# Caenorhabditis elegans Kinetochore-associated protein rod-1 (rod-1)

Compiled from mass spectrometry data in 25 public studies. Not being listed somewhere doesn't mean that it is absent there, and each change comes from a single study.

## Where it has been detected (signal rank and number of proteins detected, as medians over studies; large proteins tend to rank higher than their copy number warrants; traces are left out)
- adult worm; rank 100 of 1900 (1 study)
- embryo; rank 320 of 1900 (1 study)
- whole animal; rank 910 of 4700 (4 studies, 770 to 2600)
- young adult; rank 1500 of 5200 (2 studies, 580 to 2300)
- whole body; rank 1600 of 5100 (7 studies, 300 to 3300)
- gonad; rank 1200 of 2500 (1 study)
- whole organism; rank 2000 of 4500 (5 studies, 1700 to 2800)
- gravid adult; rank 1800 of 3400 (1 study)
- larva; rank 2200 of 3300 (1 study)
- L4 larva; rank 3500 of 6000 (1 study)

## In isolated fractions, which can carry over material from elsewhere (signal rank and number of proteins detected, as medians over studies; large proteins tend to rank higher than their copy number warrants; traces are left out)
- whole animal, insoluble fraction; rank 610 of 3900 (1 study)

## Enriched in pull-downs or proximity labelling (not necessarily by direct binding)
- anti-Lys48-linked polyubiquitin IP vs anti-FLAG control IP [immunoprecipitates from wild-type Caenorhabditis elegans at day 5 of adulthood]: quantified only in K48 polyUb IP (n=3)
- UFD-3 TurboID pull-down vs no TurboID control [streptavidin pull-downs from Caenorhabditis elegans worms]: 3.1x (n=3)
- UNC-45-miniTurbo proximity labelling vs UNC-45-FLAG negative control [streptavidin pull-downs from young adult Caenorhabditis elegans with transgenes expressed in body wall muscle]: quantified only in UNC-45 miniTurbo (n=5)
- UNC-45-miniTurbo proximity labelling vs muscle cytosolic TurboID [streptavidin pull-downs from young adult Caenorhabditis elegans with transgenes expressed in body wall muscle]: quantified only in UNC-45 miniTurbo (n=5)

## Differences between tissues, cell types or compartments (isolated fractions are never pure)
- gonad vs intestine, tissue pooled from five worms [Caenorhabditis elegans]: quantified only in gonad, 5 worms (n=4)